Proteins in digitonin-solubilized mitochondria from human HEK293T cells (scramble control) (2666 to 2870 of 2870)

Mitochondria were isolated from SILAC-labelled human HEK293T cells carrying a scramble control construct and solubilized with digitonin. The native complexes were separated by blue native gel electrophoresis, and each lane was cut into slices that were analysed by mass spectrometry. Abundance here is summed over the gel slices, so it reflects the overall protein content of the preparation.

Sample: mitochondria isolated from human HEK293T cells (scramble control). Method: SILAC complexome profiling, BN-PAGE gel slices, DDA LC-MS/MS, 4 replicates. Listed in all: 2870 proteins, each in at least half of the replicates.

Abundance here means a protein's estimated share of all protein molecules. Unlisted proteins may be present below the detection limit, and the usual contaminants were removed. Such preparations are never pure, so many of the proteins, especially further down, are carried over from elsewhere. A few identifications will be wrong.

  TMF1, TATA element modulatory factor | 0.94 ppm, known location: cytoplasm and nucleus
  PIGR, Polymeric immunoglobulin receptor | 0.93 ppm, known location: cell membrane and secreted
  ARPC1B, Actin-related protein 2/3 complex subunit 1B | 0.93 ppm, detected in 2 of 4, known location: cytoplasm and cytoskeleton
  SDK2, Protein sidekick-2 | 0.93 ppm, known location: cell membrane and synapse
  ITGAV, Integrin alpha-V | 0.93 ppm, known location: cell membrane and cell junction
  PAFAH1B1, Platelet-activating factor acetylhydrolase IB subunit alpha | 0.92 ppm
  CDC42BPB, Serine/threonine-protein kinase MRCK beta | 0.92 ppm, known location: cytoplasm and cell membrane
  FARP2, FERM, ARHGEF and pleckstrin domain-containing protein 2 | 0.91 ppm
  CNOT1, CCR4-NOT transcription complex subunit 1 | 0.91 ppm, known location: cytoplasm and p-body
  CLTCL1, Clathrin heavy chain 2 | 0.91 ppm, known location: cytoplasmic vesicle membrane and membrane
  JAK1, Tyrosine-protein kinase | 0.9 ppm
  FANCI, FA complementation group I | 0.9 ppm
  FAM185A, Protein FAM185A | 0.89 ppm, detected in 3 of 4
  ADCY3, Adenylate cyclase 3 | 0.89 ppm
  SF3B1, Splicing factor 3B subunit 1 | 0.89 ppm, known location: nucleus
  CDCA3, Cell division cycle associated 3 | 0.89 ppm
  ITGA3, Integrin alpha-3 | 0.88 ppm, known location: cell membrane and cell projection
  GALNT1, Polypeptide N-acetylgalactosaminyltransferase 1 | 0.88 ppm, known location: Golgi and secreted
  NCAPD2, Condensin complex subunit 1 | 0.88 ppm, known location: nucleus and cytoplasm
  DSP, Desmoplakin | 0.88 ppm, known location: cell junction and desmosome
  AP3M1, AP-3 complex subunit mu-1 | 0.86 ppm, known location: Golgi and cytoplasmic vesicle membrane
  NSFL1C, NSFL1 cofactor p47 | 0.86 ppm, detected in 3 of 4, known location: nucleus and Golgi
  STUB1, STIP1 homology and U-box containing protein 1 | 0.86 ppm, detected in 3 of 4
  ARCN1, Coatomer subunit delta | 0.85 ppm, known location: cytoplasm and Golgi
  ASS1, Argininosuccinate synthase | 0.85 ppm, detected in 3 of 4, known location: cytoplasm and cytosol
  CTPS2, CTP synthase 2 | 0.85 ppm, detected in 3 of 4
  DPY19L3, Protein C-mannosyl-transferase DPY19L3 | 0.82 ppm, known location: endoplasmic reticulum
  VPS13A, Intermembrane lipid transfer protein VPS13A | 0.82 ppm, known location: mitochondrion and endoplasmic reticulum
  SKIC3, Superkiller complex protein 3 | 0.82 ppm, known location: cytoplasm and nucleus
  ZPR1, ZPR1 zinc finger | 0.81 ppm
  PLEC, Plectin | 0.81 ppm
  DOCK7, Dedicator of cytokinesis protein 7 | 0.81 ppm, known location: cell projection and axon
  RAVER1, Ribonucleoprotein, PTB binding 1 | 0.8 ppm
  ATP13A2, Polyamine-transporting ATPase 13A2 | 0.8 ppm, detected in 2 of 4, known location: lysosome and late endosome membrane
  SUCO, SUN domain-containing ossification factor | 0.8 ppm, known location: rough endoplasmic reticulum membrane
  MFSD3, Major facilitator superfamily domain-containing protein 3 | 0.79 ppm, detected in 3 of 4, known location: membrane
  SEC13, Protein SEC13 homolog | 0.79 ppm, detected in 3 of 4, known location: cytoplasmic vesicle and copii-coated vesicle membrane
  ANKFY1, Rabankyrin-5 | 0.79 ppm, known location: cytoplasm and endosome membrane
  NRDC, Nardilysin convertase | 0.78 ppm
  SQOR, Sulfide:quinone oxidoreductase, mitochondrial | 0.78 ppm, known location: mitochondrion
  NUP35, Nucleoporin NUP35 | 0.77 ppm, known location: nucleus and nuclear pore complex
  TSPAN14, Tetraspanin | 0.77 ppm
  SNX5, Sorting nexin 5 | 0.77 ppm, detected in 2 of 4
  SIKE1, Suppressor of IKBKE 1 | 0.75 ppm, detected in 2 of 4, known location: cytoplasm
  GOLGB1, Golgin subfamily B member 1 | 0.75 ppm, known location: Golgi
  ADD1, Adducin 1 | 0.74 ppm
  DBNL, Drebrin-like protein | 0.74 ppm, known location: cytoplasm and cytoskeleton
  PCSK1N, ProSAAS | 0.72 ppm, detected in 3 of 4, known location: secreted and Golgi
  ALKBH5, RNA demethylase ALKBH5 | 0.71 ppm, detected in 2 of 4, known location: nucleus
  DNAJC16, DnaJ homolog subfamily C member 16 | 0.71 ppm
  PKP2, Plakophilin-2 | 0.71 ppm, known location: nucleus and cell junction
  LDHD, Probable D-lactate dehydrogenase, mitochondrial | 0.71 ppm, detected in 2 of 4, known location: mitochondrion
  SLC2A6, Solute carrier family 2, facilitated glucose transporter member 6 | 0.71 ppm, detected in 2 of 4, known location: lysosome
  SLC12A4, Solute carrier family 12 member 4 | 0.71 ppm, known location: cell membrane
  ATG3, Ubiquitin-like-conjugating enzyme ATG3 | 0.7 ppm, detected in 3 of 4, known location: cytoplasm
  IGF2BP3, Insulin-like growth factor 2 mRNA-binding protein 3 | 0.7 ppm, known location: nucleus and cytoplasm
  NQO2, N-ribosyldihydronicotinamide:quinone reductase 2 | 0.7 ppm, detected in 3 of 4
  TENM3, Teneurin-3 | 0.69 ppm, known location: cell membrane and cell projection
  SPG21, Maspardin | 0.68 ppm, detected in 2 of 4, known location: cytoplasm and cytosol
  HARS1, Histidine--tRNA ligase, cytoplasmic | 0.67 ppm, detected in 3 of 4, known location: cytoplasm
  PTBP3, Polypyrimidine tract-binding protein 3 | 0.67 ppm, detected in 3 of 4
  PTPRA, Receptor-type tyrosine-protein phosphatase alpha | 0.66 ppm, detected in 3 of 4, known location: cell membrane and cell junction
  KIRREL1, Kin of IRRE-like protein 1 | 0.65 ppm, known location: cell membrane
  TMEM135, Transmembrane protein 135 | 0.64 ppm, detected in 3 of 4, known location: mitochondrion and peroxisome
  HBS1L, HBS1 like translational GTPase | 0.63 ppm
  HTATSF1, 17S U2 SnRNP complex component HTATSF1 | 0.63 ppm, known location: nucleus and chromosome
  SNX6, Sorting nexin | 0.63 ppm, detected in 3 of 4
  TJP1, Tight junction protein ZO-1 | 0.62 ppm
  GBF1, Golgi-specific brefeldin A-resistance guanine nucleotide exchange factor 1 | 0.62 ppm, known location: Golgi and endoplasmic reticulum
  SNRNP70, U1 small nuclear ribonucleoprotein 70 kDa | 0.62 ppm, known location: nucleus and nucleoplasm
  GPAT3, Glycerol-3-phosphate acyltransferase 3 | 0.6 ppm, detected in 3 of 4, known location: endoplasmic reticulum
  DNAH11, Dynein axonemal heavy chain 11 | 0.59 ppm, detected in 3 of 4, known location: cytoplasm and cytoskeleton
  SGPP1, Sphingosine-1-phosphate phosphatase 1 | 0.59 ppm, known location: endoplasmic reticulum and cell membrane
  GPRIN1, G protein-regulated inducer of neurite outgrowth 1 | 0.58 ppm, known location: cell membrane and cell projection
  TEX2, Testis-expressed protein 2 | 0.58 ppm, known location: endoplasmic reticulum and nucleus
  SPTBN4, Spectrin beta chain | 0.57 ppm
  NDRG2, Protein NDRG2 | 0.57 ppm, detected in 3 of 4, known location: cytoplasm and perinuclear region
  SMC1A, Structural maintenance of chromosomes protein 1A | 0.56 ppm, known location: nucleus and chromosome
  CELSR3, Cadherin EGF LAG seven-pass G-type receptor 3 | 0.52 ppm, detected in 2 of 4, known location: cell membrane
  HIP1R, Huntingtin-interacting protein 1-related protein | 0.52 ppm, known location: cytoplasm and perinuclear region
  GIGYF2, GRB10 interacting GYF protein 2 | 0.51 ppm
  PPFIBP1, PPFIA binding protein 1 | 0.51 ppm
  TJP2, Tight junction protein 2 | 0.51 ppm, detected in 3 of 4
  NUP205, Nuclear pore complex protein Nup205 | 0.51 ppm, known location: nucleus and nuclear pore complex
  PALM, Paralemmin-1 | 0.51 ppm, detected in 3 of 4, known location: cell membrane and cell projection
  USP39, Ubiquitin specific peptidase 39 | 0.51 ppm, detected in 2 of 4
  TRIP6, Thyroid receptor-interacting protein 6 | 0.5 ppm, known location: cytoplasm and cytoskeleton
  GRK6, G protein-coupled receptor kinase | 0.5 ppm, detected in 2 of 4
  ADAP1, ArfGAP with dual PH domains 1 | 0.5 ppm, detected in 3 of 4
  CSKMT, Citrate synthase-lysine N-methyltransferase CSKMT, mitochondrial | 0.49 ppm, detected in 2 of 4, known location: mitochondrion
  DNPEP, Aspartyl aminopeptidase | 0.49 ppm, detected in 3 of 4
  HSPA14, Heat shock 70 kDa protein 14 | 0.49 ppm, known location: cytoplasm and cytosol
  TRIM25, E3 ubiquitin/ISG15 ligase TRIM25 | 0.48 ppm, known location: cytoplasm and stress granule
  PDXK, Pyridoxal kinase | 0.48 ppm, detected in 2 of 4
  NOTCH2, Neurogenic locus notch homolog protein 2 | 0.47 ppm, known location: cell membrane and nucleus
  IPO4, Importin-4 | 0.47 ppm, known location: cytoplasm and nucleus
  TRMT6, tRNA (adenine(58)-N(1))-methyltransferase non-catalytic subunit TRM6 | 0.47 ppm, known location: nucleus
  TSPAN10, Tetraspanin-10 | 0.46 ppm, known location: cell membrane
  PLTP, Phospholipid transfer protein | 0.45 ppm, known location: secreted and nucleus
  ATXN10, Ataxin-10 | 0.45 ppm, known location: cytoplasm and perinuclear region
  LAMA5, Laminin subunit alpha-5 | 0.45 ppm, known location: secreted and extracellular space
  DNHD1, Dynein heavy chain domain-containing protein 1 | 0.45 ppm, known location: cell projection and cilium
  LMNB1, Lamin-B1 | 0.45 ppm, detected in 3 of 4, known location: nucleus
  PRRC2C, Proline rich coiled-coil 2C | 0.45 ppm
  ACACA, Acetyl-CoA carboxylase 1 | 0.44 ppm, known location: cytoplasm and cytosol
  ATP7B, P-type Cu(+) transporter | 0.44 ppm
  MCM4, DNA replication licensing factor MCM4 | 0.43 ppm
  TPM3, Tropomyosin 3 | 0.43 ppm
  ADCY9, Adenylate cyclase type 9 | 0.43 ppm, known location: cell membrane
  DCPS, m7GpppX diphosphatase | 0.43 ppm, detected in 3 of 4, known location: cytoplasm and nucleus
  LARP1, La ribonucleoprotein 1, translational regulator | 0.43 ppm
  ACSS3, propionate--CoA ligase | 0.42 ppm
  RAD50, DNA repair protein RAD50 | 0.42 ppm, known location: nucleus and chromosome
  NAMPT, Nicotinamide phosphoribosyltransferase | 0.42 ppm, detected in 3 of 4, known location: nucleus and cytoplasm
  PUF60, Poly(U)-binding-splicing factor PUF60 | 0.42 ppm, detected in 3 of 4, known location: nucleus
  CSTF3, Cleavage stimulation factor subunit 3 | 0.41 ppm
  ARMT1, Damage-control phosphatase ARMT1 | 0.41 ppm
  SPECC1, Cytospin-B | 0.41 ppm, detected in 3 of 4, known location: nucleus and membrane
  FAM20B, Glycosaminoglycan xylosylkinase | 0.41 ppm, detected in 3 of 4, known location: Golgi
  FHIT, Bis(5'-adenosyl)-triphosphatase | 0.4 ppm, detected in 2 of 4, known location: cytoplasm and mitochondrion
  EDC4, Enhancer of mRNA-decapping protein 4 | 0.4 ppm, known location: cytoplasm and p-body
  HERPUD1, Homocysteine-responsive endoplasmic reticulum-resident ubiquitin-like domain member 1 protein | 0.39 ppm, known location: endoplasmic reticulum
  CGN, Cingulin | 0.39 ppm, known location: cell junction and tight junction
  ACBD3, Golgi resident protein GCP60 | 0.39 ppm, detected in 3 of 4, known location: Golgi and mitochondrion
  EIF5, Eukaryotic translation initiation factor 5 | 0.38 ppm, detected in 2 of 4, known location: cytoplasm
  MTOR, Serine/threonine-protein kinase mTOR | 0.38 ppm, known location: lysosome and endoplasmic reticulum
  NUDT2, Bis(5'-nucleosyl)-tetraphosphatase [asymmetrical] | 0.37 ppm, detected in 2 of 4
  HIP1, Huntingtin-interacting protein 1 | 0.37 ppm, detected in 3 of 4, known location: cytoplasm and nucleus
  WDR91, WD repeat domain 91 | 0.36 ppm
  GALK1, Galactokinase 1 | 0.36 ppm
  MGRN1, E3 ubiquitin-protein ligase | 0.35 ppm
  PFKL, ATP-dependent 6-phosphofructokinase, liver type | 0.35 ppm, detected in 2 of 4, known location: cytoplasm
  GTF3C4, General transcription factor 3C polypeptide 4 | 0.34 ppm, detected in 2 of 4, known location: nucleus
  FHOD1, FH1/FH2 domain-containing protein 1 | 0.34 ppm, detected in 3 of 4, known location: cytoplasm and cytoskeleton
  ANXA1, Annexin A1 | 0.34 ppm, known location: nucleus and cytoplasm
  HERC2, E3 ubiquitin-protein ligase HERC2 | 0.34 ppm, known location: cytoplasm and cytoskeleton
  ABCC10, ATP-binding cassette sub-family C member 10 | 0.33 ppm, known location: cell membrane and basolateral cell membrane
  FARP1, FERM, ARH/RhoGEF and pleckstrin domain protein 1 | 0.33 ppm
  GEMIN5, Gem-associated protein 5 | 0.33 ppm, detected in 3 of 4, known location: nucleus and nucleoplasm
  UBE2E1, Ubiquitin conjugating enzyme E2 E1 | 0.32 ppm, detected in 2 of 4
  IRGQ, Immunity-related GTPase family Q protein | 0.31 ppm, detected in 3 of 4, known location: lysosome and cytoplasmic vesicle
  VAMP8, Vesicle-associated membrane protein 8 | 0.31 ppm, detected in 2 of 4, known location: lysosome and early endosome membrane
  SLC12A7, Solute carrier family 12 member 7 | 0.31 ppm
  MYO15A, Unconventional myosin-XV | 0.31 ppm, detected in 2 of 4, known location: cell projection and stereocilium
  UNC45A, Unc-45 myosin chaperone A | 0.31 ppm
  MYO18A, Unconventional myosin-XVIIIa | 0.3 ppm, known location: Golgi and cytoplasm
  ATXN2L, Ataxin-2-like protein | 0.29 ppm, detected in 3 of 4, known location: membrane and cytoplasm
  GTF3C1, General transcription factor 3C polypeptide 1 | 0.29 ppm, known location: nucleus
  TTN, Titin | 0.29 ppm, known location: cytoplasm and nucleus
  FAM234A, Protein FAM234A | 0.28 ppm, known location: membrane
  IGF2BP2, Insulin like growth factor 2 mRNA binding protein 2 | 0.28 ppm, detected in 2 of 4
  FYCO1, FYVE and coiled-coil domain-containing protein 1 | 0.28 ppm, known location: cytoplasmic vesicle and autophagosome
  FLNC, Filamin-C | 0.27 ppm, known location: cytoplasm and membrane
  SLC6A9, Sodium- and chloride-dependent glycine transporter 1 | 0.25 ppm, detected in 2 of 4
  SRSF9, Serine/arginine-rich splicing factor 9 | 0.25 ppm, known location: nucleus
  MAN2B1, Lysosomal alpha-mannosidase | 0.24 ppm, detected in 3 of 4, known location: lysosome
  MARK2, Serine/threonine-protein kinase MARK2 | 0.24 ppm, known location: cell membrane and cytoplasm
  VPS41, Vacuolar protein sorting-associated protein 41 homolog | 0.24 ppm, detected in 3 of 4, known location: endosome membrane and late endosome membrane
  CC2D1A, Coiled-coil and C2 domain-containing protein 1A | 0.23 ppm, known location: cytoplasm and nucleus
  RANBP2, E3 SUMO-protein ligase RanBP2 | 0.23 ppm, known location: nucleus and nuclear pore complex
  SFT2D3, Vesicle transport protein SFT2C | 0.23 ppm, detected in 2 of 4, known location: membrane
  SPAG9, C-Jun-amino-terminal kinase-interacting protein 4 | 0.22 ppm, known location: cytoplasm and perinuclear region
  SNRNP200, U5 small nuclear ribonucleoprotein 200 kDa helicase | 0.22 ppm, known location: nucleus
  VARS1, Valine--tRNA ligase | 0.22 ppm, detected in 3 of 4
  NMT1, Glycylpeptide N-tetradecanoyltransferase | 0.21 ppm, detected in 2 of 4
  SMS, Spermine synthase | 0.21 ppm, detected in 2 of 4
  IGF1R, Tyrosine-protein kinase receptor | 0.21 ppm
  ARG1, Arginase | 0.2 ppm, detected in 2 of 4
  SKIC2, Superkiller complex protein 2 | 0.2 ppm, detected in 3 of 4, known location: nucleus and cytoplasm
  SLC38A10, Solute carrier family 38 member 10 | 0.2 ppm, known location: membrane
  SEC24D, SEC24 homolog D, COPII coat complex component | 0.2 ppm, detected in 3 of 4
  CES2, Cocaine esterase | 0.2 ppm, detected in 2 of 4, known location: endoplasmic reticulum
  COPG1, Coatomer subunit gamma-1 | 0.19 ppm, detected in 2 of 4, known location: cytoplasm and Golgi
  COL18A1, Collagen alpha-1(XVIII) chain | 0.18 ppm, detected in 2 of 4, known location: secreted and extracellular space
  DNM1L, Dynamin-1-like protein | 0.17 ppm, detected in 3 of 4, known location: cytoplasm and cytosol
  RAB3B, Ras-related protein Rab-3B | 0.17 ppm, detected in 2 of 4, known location: cell membrane and Golgi
  UGGT2, UDP-glucose:glycoprotein glucosyltransferase 2 | 0.16 ppm, known location: endoplasmic reticulum
  AGL, Glycogen debranching enzyme | 0.15 ppm, known location: cytoplasm
  ATP9A, Probable phospholipid-transporting ATPase IIA | 0.13 ppm, detected in 2 of 4, known location: early endosome membrane and recycling endosome membrane
  DDX46, Probable ATP-dependent RNA helicase DDX46 | 0.12 ppm, known location: nucleus and cajal body
  RBM25, RNA-binding protein 25 | 0.11 ppm, detected in 3 of 4, known location: nucleus and cytoplasm
  TRIM47, E3 ubiquitin-protein ligase TRIM47 | 0.11 ppm, detected in 2 of 4, known location: cytoplasm and nucleus
  SLIT2, Slit guidance ligand 2 | 0.11 ppm, detected in 2 of 4
  NUP37, Nucleoporin Nup37 | 0.11 ppm, known location: chromosome and centromere
  PLA2G4B, Cytosolic phospholipase A2 beta | 0.11 ppm, detected in 2 of 4, known location: cytoplasm and cytosol
  CCDC73, Coiled-coil domain-containing protein 73 | 0.11 ppm, detected in 2 of 4
  CUL3, Cullin-3 | 0.11 ppm, known location: nucleus and Golgi
  MEGF8, Multiple epidermal growth factor-like domains protein 8 | 0.1 ppm, known location: membrane
  MCM6, DNA replication licensing factor MCM6 | 0.087 ppm, detected in 2 of 4, known location: nucleus and chromosome
  PPFIA2, Liprin-alpha-2 | 0.081 ppm, detected in 2 of 4, known location: cytoplasm and cell surface
  TOP2A, DNA topoisomerase 2-alpha | 0.08 ppm, detected in 3 of 4, known location: cytoplasm and nucleus
  EPPK1, Epiplakin 1 | 0.079 ppm
  UBR4, E3 ubiquitin-protein ligase UBR4 | 0.071 ppm, detected in 3 of 4, known location: cytoplasm and cytoskeleton
  GEMIN4, Gem nuclear organelle associated protein 4 | 0.071 ppm
  DST, Dystonin | 0.071 ppm
  ADCY5, adenylate cyclase | 0.07 ppm, detected in 2 of 4
  RB1CC1, RB1-inducible coiled-coil protein 1 | 0.046 ppm, detected in 2 of 4, known location: nucleus and cytoplasm
  MUC16, Mucin-16 | 0.045 ppm, detected in 3 of 4, known location: cell membrane and secreted
  CEP290, Centrosomal protein 290 | 0.044 ppm, detected in 3 of 4
  CCDC88A, Girdin | 0.041 ppm, known location: cell membrane and cytoplasm
  LMNA, Prelamin-A/C | 0.04 ppm, detected in 2 of 4
  AGRN, Agrin | 0.033 ppm, detected in 2 of 4
  S100A16, Protein S100-A16 | 0.031 ppm, detected in 2 of 4, known location: nucleus and nucleolus
  NCAPG, Condensin complex subunit 3 | 0.026 ppm, detected in 2 of 4, known location: nucleus and cytoplasm
  SFN, 14-3-3 protein sigma | 0.0087 ppm, detected in 2 of 4, known location: cytoplasm and nucleus